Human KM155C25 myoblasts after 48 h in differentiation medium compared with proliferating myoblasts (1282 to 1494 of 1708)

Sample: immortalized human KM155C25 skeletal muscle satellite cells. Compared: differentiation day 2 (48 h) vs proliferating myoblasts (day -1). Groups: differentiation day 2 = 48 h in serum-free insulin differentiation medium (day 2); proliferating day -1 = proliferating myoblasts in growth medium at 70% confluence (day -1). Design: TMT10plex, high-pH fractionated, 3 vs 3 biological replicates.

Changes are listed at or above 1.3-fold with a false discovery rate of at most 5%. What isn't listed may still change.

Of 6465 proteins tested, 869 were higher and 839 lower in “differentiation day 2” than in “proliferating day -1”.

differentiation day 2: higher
symbol	description	factor	same_direction_in	q
ACAD9	Complex I assembly factor ACAD9, mitochondrial	1.4-fold	3/3	0.0002
RECQL5	ATP-dependent DNA helicase Q5	1.4-fold	3/3	0.002
CEP170B	Centrosomal protein of 170 kDa protein B	1.4-fold	3/3	0.0001
OS9	Protein OS-9	1.4-fold	3/3	0.002
SLC41A3	Solute carrier family 41 member 3	1.4-fold	3/3	0.002
CPT2	Carnitine O-palmitoyltransferase 2, mitochondrial	1.4-fold	3/3	0.0002
OPA1	Dynamin-like GTPase OPA1, mitochondrial	1.4-fold	3/3	0.0001
SH3PXD2A	SH3 and PX domain-containing protein 2A	1.4-fold	3/3	0.0005
PTBP2	Polypyrimidine tract-binding protein 2	1.4-fold	3/3	0.0003
ENGASE	Cytosolic endo-beta-N-acetylglucosaminidase	1.4-fold	3/3	0.0001
ARMCX1	Armadillo repeat-containing X-linked protein 1	1.4-fold	3/3	0.0001
TXNIP	Thioredoxin-interacting protein	1.4-fold	3/3	0.0001
TIMM8B	Mitochondrial import inner membrane translocase subunit Tim8 B	1.4-fold	3/3	0.0001
NPEPPS	Puromycin-sensitive aminopeptidase	1.4-fold	3/3	0.0002
ATP5MG	ATP synthase F(0) complex subunit g, mitochondrial	1.4-fold	3/3	0.002
CDC37L1	Hsp90 co-chaperone Cdc37-like 1	1.4-fold	3/3	0.0005
PDGFRB	Platelet-derived growth factor receptor beta	1.4-fold	3/3	0.002
MACROH2A1	Core histone macro-H2A.1	1.4-fold	3/3	0.0002
STIM1	Stromal interaction molecule 1	1.4-fold	3/3	0.0007
HSDL1	Inactive hydroxysteroid dehydrogenase-like protein 1	1.4-fold	3/3	0.0007
ACYP2	Acylphosphatase-2	1.4-fold	3/3	0.0004
ANKS1A	Ankyrin repeat and SAM domain-containing protein 1A	1.4-fold	3/3	0.0004
C1orf21	Uncharacterized protein C1orf21	1.4-fold	3/3	0.0002
IDH3A	Isocitrate dehydrogenase [NAD] subunit alpha, mitochondrial	1.4-fold	3/3	0.0001
CACNA2D1	Voltage-dependent calcium channel subunit alpha-2/delta-1	1.4-fold	3/3	0.0002
NDUFS7	NADH dehydrogenase [ubiquinone] iron-sulfur protein 7, mitochondrial	1.4-fold	3/3	0.0002
BAG1	BAG family molecular chaperone regulator 1	1.4-fold	3/3	0.0003
MICU1	Calcium uptake protein 1, mitochondrial	1.4-fold	3/3	0.0002
LYST	Lysosomal-trafficking regulator	1.4-fold	3/3	0.0003
AKAP8L	A-kinase anchor protein 8-like	1.4-fold	3/3	0.0001
MCL1	Induced myeloid leukemia cell differentiation protein Mcl-1	1.4-fold	3/3	0.001
SLC30A9	Proton-coupled zinc antiporter SLC30A9, mitochondrial	1.4-fold	3/3	0.001
EPB41L1	Band 4.1-like protein 1	1.4-fold	3/3	0.002
PTGES2	Prostaglandin E synthase 2	1.4-fold	3/3	0.0002
ZC3HC1	Zinc finger C3HC-type protein 1	1.4-fold	3/3	0.0001
LDB1	LIM domain-binding protein 1	1.4-fold	3/3	0.003
INPP5K	Inositol polyphosphate 5-phosphatase K	1.4-fold	3/3	0.0002
NDUFA2	NADH dehydrogenase [ubiquinone] 1 alpha subcomplex subunit 2	1.4-fold	3/3	0.0002
SUCLG2	Succinate--CoA ligase [GDP-forming] subunit beta, mitochondrial	1.4-fold	3/3	0.0001
PURB	Transcriptional regulator protein Pur-beta	1.4-fold	3/3	0.0002
BPHL	Serine hydrolase BPHL	1.4-fold	3/3	0.0002
MAN2B2	Epididymis-specific alpha-mannosidase	1.4-fold	3/3	0.002
MYO6	Unconventional myosin-VI	1.4-fold	3/3	0.0001
ACVR1	Activin receptor type-1	1.4-fold	3/3	0.0003
NDUFA8	NADH dehydrogenase [ubiquinone] 1 alpha subcomplex subunit 8	1.4-fold	3/3	0.0002
ABRAXAS1	BRCA1-A complex subunit Abraxas 1	1.4-fold	3/3	0.0001
TIMM8A	Mitochondrial import inner membrane translocase subunit Tim8 A	1.4-fold	3/3	0.006
TOP2B	DNA topoisomerase 2-beta	1.4-fold	3/3	0.0002
TRMT10A	tRNA methyltransferase 10 homolog A	1.4-fold	3/3	0.006
SARS2	Serine--tRNA ligase, mitochondrial	1.4-fold	3/3	0.0002
DNASE2	Deoxyribonuclease-2-alpha	1.4-fold	3/3	0.0002
BOD1	Biorientation of chromosomes in cell division protein 1	1.3-fold	3/3	0.0004
UNC93B1	Protein unc-93 homolog B1	1.3-fold	3/3	0.0002
SLC25A20	Mitochondrial carnitine/acylcarnitine carrier protein	1.3-fold	3/3	0.0002
NARS2	Asparaginyl-tRNA synthetase	1.3-fold	3/3	0.0002
ACSF2	Medium-chain acyl-CoA ligase ACSF2, mitochondrial	1.3-fold	3/3	0.0002
UQCRC2	Cytochrome b-c1 complex subunit 2, mitochondrial	1.3-fold	3/3	0.0002
SART3	Spliceosome associated factor 3, U4/U6 recycling protein	1.3-fold	3/3	0.0002
ABHD10	Palmitoyl-protein thioesterase ABHD10, mitochondrial	1.3-fold	3/3	0.0005
FCHSD2	F-BAR and double SH3 domains protein 2	1.3-fold	3/3	0.003
PEPD	Xaa-Pro dipeptidase	1.3-fold	3/3	0.0001
RAP2B	Ras-related protein Rap-2b	1.3-fold	3/3	0.0002
NAGA	Alpha-N-acetylgalactosaminidase	1.3-fold	3/3	0.0002
ECHS1	Enoyl-CoA hydratase, mitochondrial	1.3-fold	3/3	0.0002
GCSH	Glycine cleavage system H protein, mitochondrial	1.3-fold	3/3	0.0005
SPR	Sepiapterin reductase	1.3-fold	3/3	0.0002
IRF9	Interferon regulatory factor 9	1.3-fold	3/3	0.02
ESYT1	Extended synaptotagmin-1	1.3-fold	3/3	0.0003
SLC35B1	Solute carrier family 35 member B1	1.3-fold	3/3	0.002
TSC22D1	TSC22 domain family protein 1	1.3-fold	3/3	0.0001
SZT2	KICSTOR complex protein SZT2	1.3-fold	3/3	0.02
STX17	Syntaxin-17	1.3-fold	3/3	0.006
RMND1	Required for meiotic nuclear division protein 1 homolog	1.3-fold	3/3	0.0007
TMEM201	Transmembrane protein 201	1.3-fold	3/3	0.0003
NDUFS5	NADH dehydrogenase [ubiquinone] iron-sulfur protein 5	1.3-fold	3/3	0.0002
MX1	Interferon-induced GTP-binding protein Mx1	1.3-fold	3/3	0.01
GAMT	Guanidinoacetate N-methyltransferase	1.3-fold	3/3	0.0002
AGL	Glycogen debranching enzyme	1.3-fold	3/3	0.0004
AK4	Adenylate kinase 4, mitochondrial	1.3-fold	3/3	0.0002
SYNE1	Nesprin-1	1.3-fold	3/3	0.0002
FBXO10	F-box only protein 10	1.3-fold	3/3	0.006
NT5DC3	5'-nucleotidase domain-containing protein 3	1.3-fold	3/3	0.0004
GNB2	Guanine nucleotide-binding protein G(I)/G(S)/G(T) subunit beta-2	1.3-fold	3/3	0.0003
NDUFS8	NADH dehydrogenase [ubiquinone] iron-sulfur protein 8, mitochondrial	1.3-fold	3/3	0.0003
CDKN1A	Cyclin-dependent kinase inhibitor 1	1.3-fold	3/3	0.0004
TBCEL	Tubulin-specific chaperone cofactor E-like protein	1.3-fold	3/3	0.0006
CNNM3	Metal transporter CNNM3	1.3-fold	3/3	0.003
PYGO1	Pygopus homolog 1	1.3-fold	3/3	0.0006
MICU2	Calcium uptake protein 2, mitochondrial	1.3-fold	3/3	0.0006
COA3	Cytochrome c oxidase assembly factor 3 homolog, mitochondrial	1.3-fold	3/3	0.0002
ARHGEF7	Rho guanine nucleotide exchange factor 7	1.3-fold	3/3	0.0002
KLF5	Krueppel-like factor 5	1.3-fold	3/3	0.0004
MFF	Mitochondrial fission factor	1.3-fold	3/3	0.0002
ATP5F1C	ATP synthase F(1) complex subunit gamma, mitochondrial	1.3-fold	3/3	0.0003
BCAT2	Branched-chain-amino-acid aminotransferase, mitochondrial	1.3-fold	3/3	0.0006
ARHGEF17	Rho guanine nucleotide exchange factor 17	1.3-fold	3/3	0.0004
TMEM9	Proton-transporting V-type ATPase complex assembly regulator TMEM9	1.3-fold	3/3	0.0007
CHID1	Chitinase domain-containing protein 1	1.3-fold	3/3	0.0003
PLGRKT	Plasminogen receptor (KT)	1.3-fold	3/3	0.0006
MTX2	Metaxin-2	1.3-fold	3/3	0.0006
NDUFV2	NADH dehydrogenase [ubiquinone] flavoprotein 2, mitochondrial	1.3-fold	3/3	0.0005
NAPRT	Nicotinate phosphoribosyltransferase	1.3-fold	3/3	0.0006
RPS6KB1	Ribosomal protein S6 kinase beta-1	1.3-fold	3/3	0.0007
AHNAK2	Protein AHNAK2	1.3-fold	3/3	0.0002
ATP5PB	ATP synthase peripheral stalk subunit b, mitochondrial	1.3-fold	3/3	0.0002
DCAF16	DDB1- and CUL4-associated factor 16	1.3-fold	3/3	0.002

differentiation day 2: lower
gene	name	factor	same_direction_in	q
RCHY1	RING finger and CHY zinc finger domain-containing protein 1	1.4-fold	3/3	0.0002
PLXNA2	Plexin-A2	1.4-fold	3/3	0.02
PHACTR2	Phosphatase and actin regulator 2	1.4-fold	3/3	0.001
PARP2	Poly [ADP-ribose] polymerase 2	1.4-fold	3/3	0.0002
RAVER1	Ribonucleoprotein PTB-binding 1	1.4-fold	3/3	0.0002
OGFRL1	Opioid growth factor receptor-like protein 1	1.4-fold	3/3	0.0002
KPNA3	Importin subunit alpha-4	1.4-fold	3/3	0.0002
PABPC1	Polyadenylate-binding protein 1	1.4-fold	3/3	0.002
FKBP10	Peptidyl-prolyl cis-trans isomerase FKBP10	1.4-fold	3/3	0.0002
SRSF9	Serine/arginine-rich splicing factor 9	1.4-fold	3/3	0.0002
RPL26	Large ribosomal subunit protein uL24	1.4-fold	3/3	0.0004
COPG1	Coatomer subunit gamma-1	1.4-fold	3/3	0.0006
FTL	Ferritin light chain	1.4-fold	3/3	0.002
CNN2	Calponin-2	1.4-fold	3/3	0.0004
INPP5F	Phosphatidylinositide phosphatase SAC2	1.4-fold	3/3	0.0001
MAP7D3	MAP7 domain-containing protein 3	1.4-fold	3/3	0.002
NR2F1	COUP transcription factor 1	1.4-fold	3/3	0.002
PDLIM7	PDZ and LIM domain protein 7	1.4-fold	3/3	0.0003
CAD	Multifunctional protein CAD	1.4-fold	3/3	0.0002
CLIP2	CAP-Gly domain-containing linker protein 2	1.4-fold	3/3	0.0001
VCAN	Versican core protein	1.4-fold	3/3	0.0002
FTSJ1	tRNA (cytidine(32)/guanosine(34)-2'-O)-methyltransferase	1.4-fold	3/3	0.0002
RPS10	Small ribosomal subunit protein eS10	1.4-fold	3/3	0.0002
RPS14	Small ribosomal subunit protein uS11	1.4-fold	3/3	0.003
EIF1	Eukaryotic translation initiation factor 1	1.4-fold	3/3	0.002
EIF4H	Eukaryotic translation initiation factor 4H	1.4-fold	3/3	0.009
GFPT1	Glutamine--fructose-6-phosphate aminotransferase [isomerizing] 1	1.3-fold	3/3	0.0002
GLRX3	Glutaredoxin-3	1.3-fold	3/3	0.0002
TPD52L2	Tumor protein D54	1.3-fold	3/3	0.0002
PPFIBP1	Liprin-beta-1	1.3-fold	3/3	0.0002
RFC1	Replication factor C subunit 1	1.3-fold	3/3	0.0002
RPS27L	Ribosomal protein eS27-like	1.3-fold	3/3	0.0004
SLC7A1	High affinity cationic amino acid transporter 1	1.3-fold	3/3	0.0002
CRTAP	Cartilage-associated protein	1.3-fold	3/3	0.002
SPRY4	Protein sprouty homolog 4	1.3-fold	3/3	0.0006
SLC25A30	Kidney mitochondrial carrier protein 1	1.3-fold	3/3	0.005
COPZ2	Coatomer subunit zeta-2	1.3-fold	3/3	0.0002
ASAP2	Arf-GAP with SH3 domain, ANK repeat and PH domain-containing protein 2	1.3-fold	3/3	0.0002
RAPH1	Ras-associated and pleckstrin homology domains-containing protein 1	1.3-fold	3/3	0.0002
CD2AP	CD2-associated protein	1.3-fold	3/3	0.0002
CDKAL1	Threonylcarbamoyladenosine tRNA methylthiotransferase	1.3-fold	3/3	0.0003
COPB1	Coatomer subunit beta	1.3-fold	3/3	0.0004
NFATC2IP	NFATC2-interacting protein	1.3-fold	3/3	0.0002
TNC	Tenascin	1.3-fold	3/3	0.002
RPS11	Small ribosomal subunit protein uS17	1.3-fold	3/3	0.0009
TCHP	Trichoplein keratin filament-binding protein	1.3-fold	3/3	0.0009
GMPS	GMP synthase [glutamine-hydrolyzing]	1.3-fold	3/3	0.0002
FZD1	Frizzled-1	1.3-fold	3/3	0.005
RPL24	Large ribosomal subunit protein eL24	1.3-fold	3/3	0.002
SRA1	Steroid receptor RNA activator 1	1.3-fold	3/3	0.0004
PTPRK	Receptor-type tyrosine-protein phosphatase kappa	1.3-fold	3/3	0.0002
MTMR6	Phosphatidylinositol-3,5-bisphosphate 3-phosphatase MTMR6	1.3-fold	3/3	0.0003
FAM114A1	Protein NOXP20	1.3-fold	3/3	0.0002
P3H4	Endoplasmic reticulum protein SC65	1.3-fold	3/3	0.0002
NAA50	N-alpha-acetyltransferase 50	1.3-fold	3/3	0.0002
FAT4	Protocadherin Fat 4	1.3-fold	3/3	0.007
MAN1B1	Endoplasmic reticulum mannosyl-oligosaccharide 1,2-alpha-mannosidase	1.3-fold	3/3	0.0002
RPL35A	Large ribosomal subunit protein eL33	1.3-fold	3/3	0.0005
HDAC7	Histone deacetylase 7	1.3-fold	3/3	0.0002
NSL1	Kinetochore-associated protein NSL1 homolog	1.3-fold	3/3	0.0005
PPP4R1	Serine/threonine-protein phosphatase 4 regulatory subunit 1	1.3-fold	3/3	0.0002
DHDDS	Dehydrodolichyl diphosphate synthase complex subunit DHDDS	1.3-fold	3/3	0.001
KCNK6	Potassium channel subfamily K member 6	1.3-fold	3/3	0.0007
CHM	Rab proteins geranylgeranyltransferase component A 1	1.3-fold	3/3	0.0007
TRIOBP	TRIO and F-actin-binding protein	1.3-fold	3/3	0.0002
PPIL2	RING-type E3 ubiquitin-protein ligase PPIL2	1.3-fold	3/3	0.006
EXOSC1	Exosome complex component CSL4	1.3-fold	3/3	0.0007
RPL28	Large ribosomal subunit protein eL28	1.3-fold	3/3	0.005
GGCX	Vitamin K-dependent gamma-carboxylase	1.3-fold	3/3	0.0002
EIF3B	Eukaryotic translation initiation factor 3 subunit B	1.3-fold	3/3	0.001
BZW1	eIF5-mimic protein 2	1.3-fold	3/3	0.0003
NFU1	NFU1 iron-sulfur cluster scaffold homolog, mitochondrial	1.3-fold	3/3	0.0002
RNASEH2A	Ribonuclease H2 subunit A	1.3-fold	3/3	0.0002
HPCAL1	Hippocalcin-like protein 1	1.3-fold	3/3	0.0002
AKAP11	A-kinase anchor protein 11	1.3-fold	3/3	0.0002
GTF2F2	General transcription factor IIF subunit 2	1.3-fold	3/3	0.001
NASP	Nuclear autoantigenic sperm protein	1.3-fold	3/3	0.0002
ARID1A	AT-rich interactive domain-containing protein 1A	1.3-fold	3/3	0.0001
MYO5A	Unconventional myosin-Va	1.3-fold	3/3	0.0002
CD59	CD59 glycoprotein	1.3-fold	3/3	0.02
WDR4	tRNA (guanine-N(7)-)-methyltransferase non-catalytic subunit WDR4	1.3-fold	3/3	0.003
EED	Polycomb protein EED	1.3-fold	3/3	0.0003
FEZ2	Fasciculation and elongation protein zeta-2	1.3-fold	3/3	0.0002
NAPG	Gamma-soluble NSF attachment protein	1.3-fold	3/3	0.0002
TAX1BP3	Tax1-binding protein 3	1.3-fold	3/3	0.0003
STXBP4	Syntaxin-binding protein 4	1.3-fold	3/3	0.0002
UNC45A	Protein unc-45 homolog A	1.3-fold	3/3	0.0002
DNAL1	Dynein axonemal light chain 1	1.3-fold	3/3	0.005
CENPI	Centromere protein I	1.3-fold	3/3	0.003
NCOA3	Nuclear receptor coactivator 3	1.3-fold	3/3	0.0003
FKBP5	Peptidyl-prolyl cis-trans isomerase FKBP5	1.3-fold	3/3	0.0004
UBASH3B	Ubiquitin-associated and SH3 domain-containing protein B	1.3-fold	3/3	0.0002
SMARCD2	SWI/SNF-related matrix-associated actin-dependent regulator of chromatin subfamily D member 2	1.3-fold	3/3	0.0003
IGF2BP3	Insulin-like growth factor 2 mRNA-binding protein 3	1.3-fold	3/3	0.0002
FMNL3	Formin-like protein 3	1.3-fold	3/3	0.0002
TMEM248	Transmembrane protein 248	1.3-fold	3/3	0.0002
RNF181	E3 ubiquitin-protein ligase RNF181	1.3-fold	3/3	0.0006
PBDC1	Protein PBDC1	1.3-fold	3/3	0.0008
SLC19A1	Reduced folate transporter	1.3-fold	3/3	0.003
CCPG1	Cell cycle progression protein 1	1.3-fold	3/3	0.002
ARCN1	Coatomer subunit delta	1.3-fold	3/3	0.0002
POTEJ	POTE ankyrin domain family member J	1.3-fold	3/3	0.01
HSP90AA1	Heat shock protein HSP 90-alpha	1.3-fold	3/3	0.005
GTF2E2	Transcription initiation factor IIE subunit beta	1.3-fold	3/3	0.0003
NUDCD1	NudC domain-containing protein 1	1.3-fold	3/3	0.0002
SMAP1	Stromal membrane-associated protein 1	1.3-fold	3/3	0.0002
GOPC	Golgi-associated PDZ and coiled-coil motif-containing protein	1.3-fold	3/3	0.0002